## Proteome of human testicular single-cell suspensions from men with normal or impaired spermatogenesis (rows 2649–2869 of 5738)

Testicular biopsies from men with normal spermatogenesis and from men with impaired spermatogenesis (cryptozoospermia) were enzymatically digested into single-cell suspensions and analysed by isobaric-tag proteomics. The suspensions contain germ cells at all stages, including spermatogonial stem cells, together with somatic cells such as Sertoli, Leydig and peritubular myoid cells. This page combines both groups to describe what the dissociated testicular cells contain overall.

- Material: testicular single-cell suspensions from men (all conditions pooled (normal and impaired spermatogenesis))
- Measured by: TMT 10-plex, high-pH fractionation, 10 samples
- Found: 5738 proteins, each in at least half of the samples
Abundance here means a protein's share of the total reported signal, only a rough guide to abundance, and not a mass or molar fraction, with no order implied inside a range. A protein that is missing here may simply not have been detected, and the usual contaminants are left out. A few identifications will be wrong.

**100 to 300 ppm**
- ANKRD13A – Ankyrin repeat domain-containing protein 13A
- ARID2 – AT-rich interactive domain-containing protein 2
- C3 – Complement C3
- CRYAB – Alpha-crystallin B chain
- FAHD2B – Oxaloacetate tautomerase FAHD2B, mitochondrial
- PGRMC2 – Membrane-associated progesterone receptor component 2
- PIK3R4 – Phosphoinositide 3-kinase regulatory subunit 4
- RIOK1 – Serine/threonine-protein kinase RIO1
- SEH1L – Nucleoporin SEH1
- UBA3 – NEDD8-activating enzyme E1 catalytic subunit

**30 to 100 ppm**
- ABCB6 – ATP-binding cassette sub-family B member 6
- AMDHD2 – N-acetylglucosamine-6-phosphate deacetylase
- ANKFY1 – Rabankyrin-5
- ANO10 – Anoctamin-10
- AP4E1 – AP-4 complex subunit epsilon-1
- APEX1 – DNA repair nuclease/redox regulator APEX1
- ARFGAP1 – ADP-ribosylation factor GTPase-activating protein 1
- ARHGEF10 – Rho guanine nucleotide exchange factor 10
- ARHGEF11 – Rho guanine nucleotide exchange factor 11
- ARHGEF2 – Rho guanine nucleotide exchange factor 2
- ARL1 – ADP-ribosylation factor-like protein 1
- ARMC12 – Armadillo repeat-containing protein 12
- ARPC3 – Actin-related protein 2/3 complex subunit 3
- ARPC5L – Actin-related protein 2/3 complex subunit 5-like protein
- ATAD1 – Outer mitochondrial transmembrane helix translocase
- ATP5MG – ATP synthase F(0) complex subunit g, mitochondrial
- BBS4 – BBSome complex member BBS4
- BIRC6 – Dual E2 ubiquitin-conjugating enzyme/E3 ubiquitin-protein ligase BIRC6
- BOD1L2 – Biorientation of chromosomes in cell division protein 1-like 2
- BRIX1 – Ribosome biogenesis protein BRX1 homolog
- BZW2 – eIF5-mimic protein 1
- C18orf63 – Uncharacterized protein C18orf63
- C19orf53 – Leydig cell tumor 10 kDa protein homolog
- CAPZA2 – F-actin-capping protein subunit alpha-2
- CCDC136 – Coiled-coil domain-containing protein 136
- CCDC157 – Coiled-coil domain-containing protein 157
- CCDC90B – Coiled-coil domain-containing protein 90B, mitochondrial
- CCDC91 – Coiled-coil domain-containing protein 91
- CCS – Copper chaperone for superoxide dismutase
- CDK1 – Cyclin-dependent kinase 1
- CELF1 – CUGBP Elav-like family member 1
- CETN3 – Centrin-3
- CFAP300 – Cilia- and flagella-associated protein 300
- CHMP2A – Charged multivesicular body protein 2a
- CLPP – ATP-dependent Clp protease proteolytic subunit, mitochondrial
- COG7 – Conserved oligomeric Golgi complex subunit 7
- CPSF3 – Cleavage and polyadenylation specificity factor subunit 3
- CPT1B – Carnitine O-palmitoyltransferase 1, muscle isoform
- CRYL1 – Lambda-crystallin homolog
- CUL9 – Cullin-9
- DCTN4 – Dynactin subunit 4
- DDT/DDTL – D-dopachrome decarboxylase
- DDX3X – ATP-dependent RNA helicase DDX3X
- DFFA – DNA fragmentation factor subunit alpha
- DKKL1 – Dickkopf-like protein 1
- DNAH7 – Dynein axonemal heavy chain 7
- DNAJA3 – DnaJ homolog subfamily A member 3, mitochondrial
- DNAJB8 – DnaJ homolog subfamily B member 8
- DTD1 – D-aminoacyl-tRNA deacylase 1
- DYNC2I1 – Cytoplasmic dynein 2 intermediate chain 1
- EFCAB5 – EF-hand calcium-binding domain-containing protein 5
- EIF1AX/EIF1AY – Eukaryotic translation initiation factor 1A, X-chromosomal
- EIF2AK2 – Interferon-induced, double-stranded RNA-activated protein kinase
- EIF6 – Eukaryotic translation initiation factor 6
- EML1 – Echinoderm microtubule-associated protein-like 1
- ENG – Endoglin
- ENPP6 – Glycerophosphocholine cholinephosphodiesterase ENPP6
- EPDR1 – Mammalian ependymin-related protein 1
- EXOC6B – Exocyst complex component 6B
- FAM120C – Constitutive coactivator of PPAR-gamma-like protein 2
- FAM177A1 – Protein FAM177A1
- FDPS – Farnesyl pyrophosphate synthase
- FIS1 – Mitochondrial fission 1 protein
- FLOT1 – Flotillin-1
- FN3KRP – Ketosamine-3-kinase
- FTMT – Ferritin, mitochondrial
- FUCA1 – Tissue alpha-L-fucosidase
- FXN – Frataxin, mitochondrial
- FYCO1 – FYVE and coiled-coil domain-containing protein 1
- FYTTD1 – UAP56-interacting factor
- GBP2 – Guanylate-binding protein 2
- GCA – Grancalcin
- GIT1 – ARF GTPase-activating protein GIT1
- GM2A – Ganglioside GM2 activator
- GNA11/GNA14 – Guanine nucleotide-binding protein subunit alpha-11
- GNPAT – Dihydroxyacetone phosphate acyltransferase
- GNPDA1 – Glucosamine-6-phosphate deaminase 1
- GOLIM4 – Golgi integral membrane protein 4
- GPATCH11 – G patch domain-containing protein 11
- GSK3B – Glycogen synthase kinase-3 beta
- GSTM5 – Glutathione S-transferase Mu 5
- GTF2E2 – Transcription initiation factor IIE subunit beta
- GULP1 – PTB domain-containing engulfment adapter protein 1
- HACD2 – Very-long-chain (3R)-3-hydroxyacyl-CoA dehydratase 2
- HAUS8 – HAUS augmin-like complex subunit 8
- HLA-H – Putative HLA class I histocompatibility antigen, alpha chain H
- HMGCS1 – Hydroxymethylglutaryl-CoA synthase, cytoplasmic
- HSPB6 – Heat shock protein beta-6
- ILKAP – Integrin-linked kinase-associated serine/threonine phosphatase 2C
- INF2 – Inverted formin-2
- INHA – Inhibin alpha chain
- IQCB1 – IQ calmodulin-binding motif-containing protein 1
- IRAG1 – Inositol 1,4,5-triphosphate receptor associated 1
- ITGA1 – Integrin alpha-1
- KIFC1 – Kinesin-like protein KIFC1
- KPNA1 – Importin subunit alpha-5
- LAMTOR1 – Ragulator complex protein LAMTOR1
- LIN7A/LIN7C – Protein lin-7 homolog A
- LPCAT2 – Lysophosphatidylcholine acyltransferase 2
- LRRC59 – Leucine-rich repeat-containing protein 59
- LUM – Lumican
- LYPLA2 – Acyl-protein thioesterase 2
- MAD1L1 – Mitotic spindle assembly checkpoint protein MAD1
- MAP7 – Ensconsin
- MAPRE3 – Microtubule-associated protein RP/EB family member 3
- MARCKSL1 – MARCKS-related protein
- MICOS13 – MICOS complex subunit MIC13
- MLF1 – Myeloid leukemia factor 1
- MMAB – Corrinoid adenosyltransferase MMAB
- MOB1A/MOB1B – MOB kinase activator 1A
- MORC1 – MORC family CW-type zinc finger protein 1
- MPO – Myeloperoxidase
- MRPL12 – Large ribosomal subunit protein bL12m
- MRPS22 – Small ribosomal subunit protein mS22
- MRTO4 – mRNA turnover protein 4 homolog
- MSRA – Mitochondrial peptide methionine sulfoxide reductase
- NCAPG – Condensin complex subunit 3
- NEDD1 – Protein NEDD1
- NOC3L – Nucleolar complex protein 3 homolog
- NOL7 – U3 small nucleolar RNA-associated protein NOL7
- NPC1 – NPC intracellular cholesterol transporter 1
- NPC2 – NPC intracellular cholesterol transporter 2
- NQO1 – NAD(P)H dehydrogenase [quinone] 1
- NRAS – GTPase NRas
- NUDT10 – Diphosphoinositol polyphosphate phosphohydrolase 3-alpha
- OAT – Ornithine aminotransferase, mitochondrial
- OBI1 – ORC ubiquitin ligase 1
- ODAD4 – Outer dynein arm-docking complex subunit 4
- OGT – UDP-N-acetylglucosamine--peptide N-acetylglucosaminyltransferase 110 kDa subunit
- PALMD – Palmdelphin
- PDHA2 – Pyruvate dehydrogenase E1 component subunit alpha, testis-specific form, mitochondrial
- PEX14 – Peroxisomal membrane protein PEX14
- PGAM5 – Serine/threonine-protein phosphatase PGAM5, mitochondrial
- PHF3 – PHD finger protein 3
- PHLDB1 – Pleckstrin homology-like domain family B member 1
- PIGS – GPI-anchor transamidase component PIGS
- PIN4 – Peptidyl-prolyl cis-trans isomerase NIMA-interacting 4
- PNMA5 – Paraneoplastic antigen-like protein 5
- PNPO – Pyridoxine-5'-phosphate oxidase
- PPFIBP1 – Liprin-beta-1
- PPL – Periplakin
- PPT1 – Palmitoyl-protein thioesterase 1
- PRKAA1 – 5'-AMP-activated protein kinase catalytic subunit alpha-1
- PSD3 – PH and SEC7 domain-containing protein 3
- PTMS – Parathymosin
- PUS1 – Pseudouridylate synthase 1 homolog
- QSOX2 – Sulfhydryl oxidase 2
- RAB11FIP1 – Rab11 family-interacting protein 1
- RAB32 – Ras-related protein Rab-32
- RAB35 – Ras-related protein Rab-35
- RBBP4 – Histone-binding protein RBBP4
- RBM5 – RNA-binding protein 5
- RFC5 – Replication factor C subunit 5
- RHEB – GTP-binding protein Rheb
- RNMT – mRNA cap guanine-N(7) methyltransferase
- RPL14 – Large ribosomal subunit protein eL14
- RPS27 – Small ribosomal subunit protein eS27
- RRAS – Ras-related protein R-Ras
- RUFY3 – Protein RUFY3
- S100A6 – Protein S100-A6
- SCAPER – S phase cyclin A-associated protein in the endoplasmic reticulum
- SCYL2 – SCY1-like protein 2
- SEC11A – Signal peptidase complex catalytic subunit SEC11A
- SEC13 – Protein SEC13 homolog
- SEC23B – Protein transport protein Sec23B
- SEC24A – Protein transport protein Sec24A
- SH3GLB2 – Endophilin-B2
- SLC16A1 – Monocarboxylate transporter 1
- SLC2A5 – Solute carrier family 2, facilitated glucose transporter member 5
- SMARCB1 – SWI/SNF-related matrix-associated actin-dependent regulator of chromatin subfamily B member 1
- SMC6 – Structural maintenance of chromosomes protein 6
- SMG6 – Telomerase-binding protein EST1A
- SNRPF – Small nuclear ribonucleoprotein F
- SNU13 – NHP2-like protein 1
- SNX8 – Sorting nexin-8
- SPESP1 – Sperm equatorial segment protein 1
- SPG7 – Mitochondrial inner membrane m-AAA protease component paraplegin
- STRIP1 – Striatin-interacting protein 1
- STRN – Striatin
- STX5 – Syntaxin-5
- TBL3 – Transducin beta-like protein 3
- TBRG4 – FAST kinase domain-containing protein 4
- TCP11 – T-complex protein 11 homolog
- TEX2 – Testis-expressed protein 2
- THOC3 – THO complex subunit 3
- TMCO2 – Transmembrane and coiled-coil domain-containing protein 2
- TMT1A – Thiol S-methyltransferase TMT1A
- TNPO2 – Transportin-2
- TNS2 – Tensin-2
- TOM1L2 – TOM1-like protein 2
- TSFM – Elongation factor Ts, mitochondrial
- TTC1 – Tetratricopeptide repeat protein 1
- TUBB3 – Tubulin beta-3 chain
- TXNDC12 – Thioredoxin domain-containing protein 12
- UBQLN1 – Ubiquilin-1
- UFSP2 – Ufm1-specific protease 2
- UPF3A – Regulator of nonsense transcripts 3A
- VAMP7 – Vesicle-associated membrane protein 7
- VAT1L – Synaptic vesicle membrane protein VAT-1 homolog-like
- VPS26B – Vacuolar protein sorting-associated protein 26B
- VPS29 – Vacuolar protein sorting-associated protein 29
- VPS4B – Vacuolar protein sorting-associated protein 4B
- WASF2 – Actin-binding protein WASF2
- WDR3 – WD repeat-containing protein 3
- WDR36 – WD repeat-containing protein 36
- WDR75 – WD repeat-containing protein 75
- WDR91 – WD repeat-containing protein 91
- ZC2HC1A – Zinc finger C2HC domain-containing protein 1A
- ZDHHC13 – Palmitoyltransferase ZDHHC13
- ZFYVE16 – Zinc finger FYVE domain-containing protein 16
- ZSWIM8 – Zinc finger SWIM domain-containing protein 8